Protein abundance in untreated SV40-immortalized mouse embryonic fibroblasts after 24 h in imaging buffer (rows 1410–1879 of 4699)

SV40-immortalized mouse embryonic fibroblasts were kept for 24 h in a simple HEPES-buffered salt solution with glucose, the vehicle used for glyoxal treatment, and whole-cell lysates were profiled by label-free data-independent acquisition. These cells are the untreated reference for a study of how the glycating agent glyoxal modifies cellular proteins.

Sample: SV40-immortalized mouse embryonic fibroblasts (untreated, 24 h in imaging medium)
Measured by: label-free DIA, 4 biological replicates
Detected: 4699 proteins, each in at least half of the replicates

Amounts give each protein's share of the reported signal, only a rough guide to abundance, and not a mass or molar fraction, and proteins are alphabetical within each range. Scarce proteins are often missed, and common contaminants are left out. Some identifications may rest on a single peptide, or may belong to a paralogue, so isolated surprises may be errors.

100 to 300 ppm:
Apoo; Ltbp1; Nsf; Parva; Pdlim7; Plpbp; Tnpo2; Tuba1c; Wdr6.

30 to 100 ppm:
Aaas; Acaa2; Acaca; Acadvl; Acbd3; Acot13; Acp7; Actbl2; Actr1a; Acy1; Adgrb1; Adgrl2; Adprh; Agps; Aip; Ak1; Akr1b8; Aldh4a1; Aldh7a1; Aldh9a1; Anp32a; Anxa11; Ap1g1; Ap1m1; Apeh; Apmap; Aptx; Arhgef7.
Armc1; Arpc5l; Asl; Ass1; Atad1; Atp5mj; Atp6ap2; Atp6v0a1; Atp6v1e1; Atp6v1g1; Atp6v1h; Atxn2; Bacc1; Bag2; Bag3; Bag6; Bcap31; Bola2; Bop1; Bpnt1; Brd3; Brix1; Btf3l4; Bysl; Cab39; Capn1; Capns1; Casp3.
Ccar2; Ccdc22; Ccdc47; Cd47; Cdipt; Cdkn2a; Cfdp1; Chchd2; Chd1; Cherp; Chlsn; Chmp2b; Chordc1; Cip2a; Cks1b; Clint1; Cltb; Cluh; Cnbp; Cnot1; Col12a1; Cops8; Cox17; Crk; Crocc; Ctnnbl1; Ctsl; Cul1.
Cul4b; Cuta; Cyrib; Dbn1; Dbnl; Dbt; Dcakd; Dctn3; Ddt; Ddx42; Ddx46; Ddx47; Denr; Derl1; Dhx30; Dhx36; Dip2a; Dlg1; Dnajb1; Dnajb11; Dnajc11; Dnase2; Dnm1; Dnpep; Drg1; Dync1li2; Dynll2; Echs1.
Ecpas; Edc4; Ehd2; Ehd4; Eif2b4; Eif3m; Eif5b; Eloc; Elp1; Emc2; Emc3; Emc4; Emc8; Enoph1; Erlin1; Esyt2; FAM120A; Fam50a; Fam98a; Fam98b; Far1; Farp1; Fhl3; Fis1; Fkbp5; Flot2; Fnip2; Frg1.
Fundc2; Galm; Gapvd1; Gatd3; Gba1; Gcdh; Gfus; Glb1; Glg1; Glod4; Glyr1; Gmds; Gnai3; Gnas; Grpel1; Gsk3b; Gsr; Gtf2f1; Gtpbp1; Hat1; Hdgfl2; Heatr3; Hexa; Hnrnpll; Hpcal1; Hpf1; Hspa13; Hspa14.
Hypk; Iars2; Idi1; Ifrd1; Igbp1; Ik; Ikbip; Imp3; Ist1; Itpa; Itprid1; Jpt1; Kazn; Kif11; Kif2a; Kif2c; Kifc1; Klhdc4; Krr1; Lamc1; Larp1; Larp7; Lbh; Lclat1; Lgals4; Lims1; Lnpep; Lnpk.
Lrpap1; Lrrc15; Lrrc47; Lrrfip1; Lsm4; Lsm8; Lss; Lxn; Lyar; Mad2l1; Mafg; Man2a1; Map1b; Map2k7; Mat2b; Mbp; Mcfd2; Mcrip2; Me2; Memo1; Mesd; Mia3; Mmgt1; Mogs; Mri1; Mrpl13; Mrpl27; Mrps16.
Mrps22; Mrps34; Mrrf; Msh2; Mthfd2; Mtx1; Myo1e; Naga; Naxe; Ncald; Ncbp1; Ncln; Ncstn; Ndufa1; Ndufa9; Ndufab1; Ndufaf2; Ndufb10; Ndufb2; Ndufb3; Ndufb5; Ndufb9; Ndufc2; Ndufs8; Nedd8; Nelfb; Nes; Nfkb1.
Nfu1; Nifk; Nmral1; Nop10; Nop2; Npc1; Nrdc; Nsdhl; Nt5c; Nucks1; Nudcd2; Nup160; Nup35; Nup37; Nup43; Nup50; Nup54; Nup88; Nxf1; Ociad1; Oga; Ogfr; Opa1; Osbp; Ostc; MLV-related proviral Env polyprotein (P10404); P3h1; Paip1.
Pak1ip1; Palld; Parp1; Pc; Pcyt1a; Pdcd10; Pdcd11; Pdcl3; Pdhx; Pdia5; Pdk3; Pea15; Pelp1; Pex14; Pfkp; Pgm2; Picalm; Pigt; Pla2g4a; Plaa; Plbd2; Plin2; Plod1; Plrg1; Pmpca; Pmpcb; Pnn; Pola2.
Polh; Polr2e; Polr2k; Ppa2; Ppie; Ppih; Ppil1; Ppp1r18; Ppp1r2; Prim2; Prkar2b; Prpf31; Prpf38b; Prpsap1; Prrx1; Pspc1; Ptpn11; Ptpn23; Ptrh2; Ptrhd1; Pum3; Pura; Pycr1; Pycr2; Rad21; Rad23a; Rap2c; Rbm26.
Rbpj; Rcn2; Reep5; Rela; Rer1; Rexo2; Rfc3; Rheb; Rnf17; Rnpep; Rpf2; Rprd1b; Rps19bp1; Rraga; Rragc; Rras2; Rrp12; RtcA; S100a13; Scfd1; Scp2; Sec11a; Sec13; Sec23b; Sec63; Setd7; Sf3b4; Sf3b5.
Sf3b6; Sfn; Sfxn3; Sgo1; Sh3bp1; Sh3glb2; Sh3kbp1; Sin3a; Slc29a1; Slc31a1; Smad2; Smarcc1; Smc3; Smchd1; Smyd4; Snip1; Snrnp200; Snrnp40; Snx2; Sord; Sparc; Spcs1; Spcs2; Spr; Srp19; Srp54; Srsf5; Srsf9.
Ssbp1; Stk24; Stub1; Stx12; Stxbp1; Supt5h; Tcof1; Tial1; Timm17b; Timm23; Timm44; Timm50; Timm8a1; Timm8b; Tm9sf2; Tm9sf3; Tm9sf4; Tma16; Tmed2; Tmed3; Tmed4; Tmtc1; Tnks; Tpd52; Trappc3; Tsr1; Ttll12; Ttn.
Tubb2b; Tubg1; U2surp; Uba3; Uba5; Uba6; Ubap2; Ube2e1/Ube2e3/Ube2e2; Ube2g2; Ube2v2; Ubl5; Ublcp1; Ubqln1; Ubxn4; Uqcr10; Uqcr11; Uqcrq; Usp15; Usp4; Usp7; Utp15; Utp18; Utp4; Vamp8; Vbp1; Vcam1; Wasf2; Wdr18.
Wdr45b; Wdr5; Wrnip1; Xpo4; Xpo5; Xpot; Xrn2; Ykt6; Ythdf3; Zc3h15; Zfpl1; Znf326; Znrd2.